# Zea mays LOC732840 – 30S ribosomal protein S9, chloroplastic

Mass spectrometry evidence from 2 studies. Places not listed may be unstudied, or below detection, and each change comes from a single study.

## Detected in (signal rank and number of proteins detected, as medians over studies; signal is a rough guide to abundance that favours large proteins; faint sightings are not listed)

leaf — rank 500 of 1500 (2 studies, 440 to 570)

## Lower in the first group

leaves of popcorn inbred line P2 (high nitrogen use efficiency) at V6 stage | low nitrogen (10% N) vs high nitrogen (100% N) | 3.3× (n=3)
leaves of popcorn inbred line L80 (low nitrogen use efficiency) at V6 stage | low nitrogen (10% N) vs high nitrogen (100% N) | 2.6× (n=3)